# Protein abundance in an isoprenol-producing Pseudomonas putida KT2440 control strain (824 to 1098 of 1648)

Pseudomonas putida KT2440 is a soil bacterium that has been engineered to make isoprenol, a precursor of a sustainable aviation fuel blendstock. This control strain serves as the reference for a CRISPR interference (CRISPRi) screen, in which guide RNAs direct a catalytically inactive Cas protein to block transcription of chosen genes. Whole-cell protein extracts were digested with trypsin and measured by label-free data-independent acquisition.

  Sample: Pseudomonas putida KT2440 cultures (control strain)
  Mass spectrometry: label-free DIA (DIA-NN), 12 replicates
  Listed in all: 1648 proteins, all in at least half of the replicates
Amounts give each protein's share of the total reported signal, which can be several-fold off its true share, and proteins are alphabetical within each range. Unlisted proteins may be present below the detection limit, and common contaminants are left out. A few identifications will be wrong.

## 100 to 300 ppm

| gene name | name |
| --- | --- |
| apeB | Probable M18 family aminopeptidase 2 |
| astD | N-succinylglutamate 5-semialdehyde dehydrogenase |
| ccoO-II | Cytochrome c oxidase subunit, cbb3-type |
| csrA | Translational regulator CsrA |
| cysA | Sulfate/thiosulfate import ATP-binding protein CysA |
| dapE | Succinyl-diaminopimelate desuccinylase |
| davA | 5-aminopentanamidase |
| dnaX | DNA polymerase III subunit gamma/tau |
| fpr-II | ferredoxin--NADP(+) reductase |
| fumC | Fumarate hydratase class II |
| gltL | Glutamate / aspartate ABC transporter-ATP binding subunit |
| hisI | Phosphoribosyl-AMP cyclohydrolase |
| hupA | DNA-binding protein HU-alpha |
| lptA | Lipopolysaccharide export system protein LptA |
| mcpQ | Methyl-accepting chemotaxis protein McpQ |
| metF | Methylenetetrahydrofolate reductase |
| metN1 | Methionine import ATP-binding protein MetN 1 |
| metR-I | HTH-type transcriptional regulator MetR |
| mgtB |  |
| mnmG | tRNA uridine 5-carboxymethylaminomethyl modification enzyme MnmG |
| mrcA | Penicillin-binding protein 1A |
| murD | UDP-N-acetylmuramoylalanine--D-glutamate ligase |
| nrdB | Ribonucleoside-diphosphate reductase subunit beta |
| nudE | ADP-sugar pyrophosphorylase |
| oprG | Outer membrane protein OprG |
| patD | Medium chain aldehyde dehydrogenase |
| paxB | Toxin secretion ATP-binding protein |
| petC | Ubiquinol--cytochrome c reductase, cytochrome c1 |
| ppc | Phosphoenolpyruvate carboxylase |
| pprA |  |
| PP_0002 | Uncharacterized protein PP_0002 |
| PP_0202 | CBS domain-containing protein |
| PP_1235 | thioredoxin-dependent peroxiredoxin |
| PP_1353 | Small-conductance mechanosensitive channel |
| PP_1821 | Glutathione S-transferase family protein |
| PP_2215 | Acetyl-CoA acetyltransferase |
| PP_2442 | UPF0502 protein PP_2442 |
| PP_3157 | Histidinol-phosphatase |
| PP_3603 | Transcriptional regulator, GntR family |
| PP_4310 | Hydantoin racemase |
| PP_4937 | Toluene tolerance protein |
| PP_5156 | DUF4399 domain-containing protein |
| pqqE | PqqA peptide cyclase |
| prmB | Ribosomal protein uL3 glutamine methyltransferase |
| rhlB | ATP-dependent RNA helicase RhlB |
| rhlE-I | DEAD-box ATP-dependent RNA helicase RhpA |
| rmd | Oxidoreductase Rmd |
| smpB | SsrA-binding protein |
| thiD | hydroxymethylpyrimidine kinase |
| ttgB | Probable efflux pump membrane transporter TtgB |
| xthA | Exodeoxyribonuclease III / apurinic/apyrimidinic endodeoxyribonuclease VI |
| yadG | ABC transporter-ATP binding subunit |
| yciO | Maturation enzyme |
| yhfA | OsmC family protein |
| yhiI | Translation-related protein |

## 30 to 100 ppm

| gene | protein name |
| --- | --- |
| aapQ |  |
| agmR | Glycerol metabolism activator |
| algB | Alginate biosynthesis transcriptional regulatory protein AlgB |
| allA | Ureidoglycolate lyase |
| allE | S-ureidoglycine aminohydrolase |
| apaG | Protein ApaG |
| apaH | Bis(5'-nucleosyl)-tetraphosphatase, symmetrical |
| aroH | Phospho-2-dehydro-3-deoxyheptonate aldolase |
| aroQ1 | 3-dehydroquinate dehydratase 1 |
| astA-II | Arginine N-succinyltransferase, subunit alpha |
| astE | Succinylglutamate desuccinylase |
| atpB | ATP synthase subunit a |
| betB | Betaine aldehyde dehydrogenase |
| betX | Choline / betaine / carnitine ABC transporter-substrate binding protein BetX |
| bktB | Beta-ketothiolase BktB |
| braF |  |
| cbcX | Choline / betaine / carnitine ABC transporter-substrate binding protein |
| ccoN-II | cytochrome-c oxidase |
| ccoP-II | Cbb3-type cytochrome c oxidase subunit |
| cheR2 | Chemotaxis protein methyltransferase Cher2 |
| clpV | Protein ClpV1 |
| csdA | Probable cysteine desulfurase |
| cspD | Cold shock-like protein CspD |
| cti | Esterified fatty acid cis/trans isomerase |
| cyaY | Iron-sulfur cluster assembly protein CyaY |
| cysM | Cysteine synthase |
| cysP |  |
| czcR-I | Two component heavy metal response regulator |
| dacB | D-alanyl-D-alanine carboxypeptidase |
| dadA2 | D-amino acid dehydrogenase 2 |
| dapF | Diaminopimelate epimerase |
| dbpA | ATP-dependent RNA helicase, specific for 23S rRNA |
| dnaB | Replicative DNA helicase |
| dsbE |  |
| dxr | 1-deoxy-D-xylulose 5-phosphate reductoisomerase |
| engB | Probable GTP-binding protein EngB |
| estB | Carboxylesterase 2 |
| eutB | Ethanolamine ammonia-lyase large subunit |
| eutC | Ethanolamine ammonia-lyase small subunit |
| fkpB | Peptidyl-prolyl cis-trans isomerase |
| flgL | Flagellar hook-associated protein FlgL |
| flhF | Flagellar biosynthesis protein FlhF |
| fliN | Flagellar motor switch protein FliN |
| folB | 7,8-dihydroneopterin aldolase |
| frmA | S-(hydroxymethyl)glutathione dehydrogenase |
| fruA | protein-N(pi)-phosphohistidine--D-fructose phosphotransferase |
| ftsE | Cell division ATP-binding protein FtsE |
| gad |  |
| gatC | Aspartyl/glutamyl-tRNA(Asn/Gln) amidotransferase subunit C |
| gcvH2 | Glycine cleavage system H protein 2 |
| gcvT | Aminomethyltransferase |
| gloB | Hydroxyacylglutathione hydrolase |
| glpD | Glycerol-3-phosphate dehydrogenase |
| gltJ | Glutamate / aspartate ABC transporter-permease subunit |
| gmk | Guanylate kinase |
| greA | Transcription elongation factor GreA |
| gstA | Protein GstA |
| gtsC | Mannose/glucose ABC transporter, permease protein |
| hemC | Porphobilinogen deaminase |
| hexR | HTH-type transcriptional regulator HexR |
| hinT | Aminoacyl-adenylate hydrolase/purine nucleoside phosphoramidase |
| hisF | Imidazole glycerol phosphate synthase subunit HisF |
| hisP | Histidine lysine / arginine / ornithine ABC transporter-ATP binding subunit |
| hmgB | fumarylacetoacetase |
| hsdR | Type I restriction enzyme EcoAI R protein |
| kdsA2 | 2-dehydro-3-deoxyphosphooctonate aldolase 2 |
| kdsC | 3-deoxy-D-manno-octulosonate 8-phosphate phosphatase KdsC |
| lipB | Octanoyltransferase |
| lpdV | Dihydrolipoyl dehydrogenase |
| lptC | Lipopolysaccharide export system protein LptC |
| ltaE | L-threonine aldolase |
| metXS | Homoserine O-succinyltransferase |
| mlaE | Intermembrane phospholipid transport system permease protein MlaE |
| mlaF | Intermembrane phospholipid transport system ATP-binding protein MlaF |
| mmsA-I | methylmalonate-semialdehyde dehydrogenase (CoA acylating) |
| moeA | Molybdopterin molybdenumtransferase |
| motA |  |
| motB | Flagellar motor rotation protein |
| mrcB | Penicillin-binding protein 1B |
| msbA | ATP-dependent lipid A-core flippase |
| mscL | Large-conductance mechanosensitive channel |
| mupP | N-acetylmuramic acid 6-phosphate phosphatase |
| murG | UDP-N-acetylglucosamine--N-acetylmuramyl-(pentapeptide) pyrophosphoryl-undecaprenol N-acetylglucosamine transferase |
| nadB | L-aspartate oxidase |
| nuoE | NADH-quinone oxidoreductase subunit E |
| nuoM | NADH-quinone oxidoreductase subunit M |
| opdC | Histidine-specific outer membrane porin D |
| opgH | Glucans biosynthesis glucosyltransferase H |
| orn | Oligoribonuclease |
| pagL-II | Lipid A deacylase |
| panC | Pantothenate synthetase |
| pcaD | 3-oxoadipate enol-lactonase 2 |
| pcaR | Transcription regulatory protein (Pca regulon) |
| pepP | Xaa-Pro aminopeptidase |
| pet | Aminopyrimidine aminohydrolase |
| petB | Cytochrome b |
| pitB | Phosphate transporter |
| PP_0052 | Beta-lactamase domain protein, putative hydrolase |
| PP_0111 | Electron transport protein SCO1/SenC |
| PP_0139 | Lipoprotein |
| PP_0183 | Glutathione S-transferase |
| PP_0228 | serine O-acetyltransferase |
| PP_0347 | Serine/threonine protein kinase |
| PP_0500 | dTDP-4-dehydrorhamnose reductase |
| PP_0501 | NAD-dependent epimerase/dehydratase family protein |
| PP_0581 | 3-oxoacyl-(Acyl-carrier-protein) reductase |
| PP_0592 | Oxidoreductase, short chain dehydrogenase/reductase family |
| PP_0657 | Amino acid ABC transporter, periplasmic amino acid-binding protein |
| PP_0749 | Uncharacterized protein |
| PP_0756 | Phospholipid/glycerol acyltransferase domain-containing protein |
| PP_0759 | Peptidase M48 domain-containing protein |
| PP_0777 | Glutathione peroxidase |
| PP_0852 | Transcriptional regulator, Cro/CI family |
| PP_0971 | SnoaL-like domain-containing protein |
| PP_0973 | Nucleoid-associated protein PP_0973 |
| PP_0982 | Lipopolysaccharide export system permease protein LptF |
| PP_0998 | DUF5064 domain-containing protein |
| PP_1057 | Transcriptional regulator, PadR family |
| PP_1113 | cysteine synthase |
| PP_1207 | HIT domain-containing protein |
| PP_1230 | DUF945 domain-containing protein |
| PP_1348 | 8-oxo-dGTP diphosphatase |
| PP_1358 | Heme iron utilization protein |
| PP_1372 | AAA+ ATPase domain-containing protein |
| PP_1499 | Flavohemoglobin expression-modulating QEGLA motif protein |
| PP_1503 | DUF4398 domain-containing protein |
| PP_1518 | DUF4197 domain-containing protein |
| PP_1658 | Nucleoprotein/polynucleotide-associated enzyme |
| PP_1666 | DUF2066 domain-containing protein |
| PP_1779 | Lipopolysaccharide ABC export system, ATP-binding protein |
| PP_1790 | Acylneuraminate cytidylyltransferase |
| PP_2052 | Bifunctional enzyme: sugar-phosphatase/mannitol-1-phosphate 5-dehydrogenase |
| PP_2081 | Putative phosphoenolpyruvate synthase regulatory protein |
| PP_2094 | Nitrate-binding protein NasS |
| PP_2111 | Aerotaxis receptor |
| PP_2128 | CheV-like chemotaxis protein |
| PP_2132 | Universal stress protein |
| PP_2144 | Transcriptional regulator, TetR family |
| PP_2166 | Anti-anti-sigma factor |
| PP_2187 | Universal stress protein family |
| PP_2220 | C4-type zinc finger protein, DksA/TraR family |
| PP_2223 | Uncharacterized protein |
| PP_2257 | Aerotaxis receptor |
| PP_2277 | Uncharacterized protein |
| PP_2292 | Uncharacterized protein |
| PP_2308 | Acyl-CoA thioesterase II |
| PP_2396 | DUF4174 domain-containing protein |
| PP_2422 | Carboxymuconolactone decarboxylase-like domain-containing protein |
| PP_2462 | Lipoprotein |
| PP_2550 | Probable transcriptional regulatory protein PP_2550 |
| PP_2666 | Rhodanese domain-containing protein |
| PP_2668 | ABC efflux transporter, ATP-binding protein |
| PP_3248 | Dyp-type peroxidase family protein |
| PP_3382 | Gluconate 2-dehydrogenase cytochrome c subunit |
| PP_3404 | AB hydrolase-1 domain-containing protein |
| PP_3415 | Transcriptional regulator, LacI family |
| PP_3705 | Uncharacterized protein |
| PP_3707 | DUF6602 domain-containing protein |
| PP_3768 | Shikimate 5-dehydrogenase |
| PP_3909 | Uncharacterized protein |
| PP_4017 | JmjC domain-containing protein |
| PP_4199 | Lipoprotein |
| PP_4200 | Solute-binding protein family 3/N-terminal domain-containing protein |
| PP_4259 | Iron-sulfur cluster-binding protein |
| PP_4260 | FixH family protein |
| PP_4295 | TetR family transcriptional regulator |
| PP_4319 | Lipoprotein |
| PP_4393 | Chemotaxis protein |
| PP_4515 | Transcriptional regulator, MarR family |
| PP_4563 | S1 motif domain-containing protein |
| PP_4583 | Peptidase |
| PP_4704 | DUF748 domain-containing protein |
| PP_4738 | Uncharacterized protein |
| PP_4760 | Alcohol dehydrogenase, zinc-containing |
| PP_4799 | Muramoyltetrapeptide carboxypeptidase |
| PP_4910 | Histidine kinase |
| PP_4950 | Metalloprotease TldD/E C-terminal domain-containing protein |
| PP_5039 | DUF924 domain-containing protein |
| PP_5100 | dITP/XTP pyrophosphatase |
| PP_5112 | Processin peptidase |
| PP_5229 | DUF484 family protein |
| PP_5332 | Putative glucose-6-phosphate 1-epimerase |
| PP_5353 | Tim44-like domain-containing protein |
| prfA | Peptide chain release factor 1 |
| prmA | Ribosomal protein L11 methyltransferase |
| proC | Pyrroline-5-carboxylate reductase |
| prpD | 2-methylcitrate dehydratase |
| pstS |  |
| puuE | Allantoinase |
| queA | S-adenosylmethionine:tRNA ribosyltransferase-isomerase |
| ribA | GTP cyclohydrolase-2 |
| rimP | Ribosome maturation factor RimP |
| rmlC |  |
| rnc | Ribonuclease 3 |
| rph | Ribonuclease PH |
| rpoE | RNA polymerase sigma factor |
| rpoS | RNA polymerase sigma factor RpoS |
| rsgA | Small ribosomal subunit biogenesis GTPase RsgA |
| rsmC | Ribosomal RNA small subunit methyltransferase C |
| sad-I | NAD+-dependent succinate semialdehyde dehydrogenase |
| secE | Protein translocase subunit SecE |
| sspA | Stringent starvation protein A |
| sspB | ClpXP protease specificity-enhancing factor |
| tam | Trans-aconitate methyltransferase |
| tesB | Acyl-CoA thioesterase 2 |
| thiE | Thiamine-phosphate synthase |
| thiI | tRNA sulfurtransferase |
| thyA | Thymidylate synthase |
| ubiG | Ubiquinone biosynthesis O-methyltransferase |
| ureC | Urease subunit alpha |
| waaF | lipopolysaccharide heptosyltransferase II |
| xdhA | Xanthine dehydrogenase subunit XdhA |
| ybeY | Endoribonuclease YbeY |
| ybgI | GTP cyclohydrolase 1 type 2 homolog |
| ycgM | Isomerase/hydrolase |
| yciK | Oxidoreductase |
| ydiJ | D-2-hydroxyglutarate dehydrogenase |
| yejA | Microcin C transporter-periplasmic binding protein |
| yheS | Probable ATP-binding protein YheS |
| yihS | Aldose-ketose isomerase |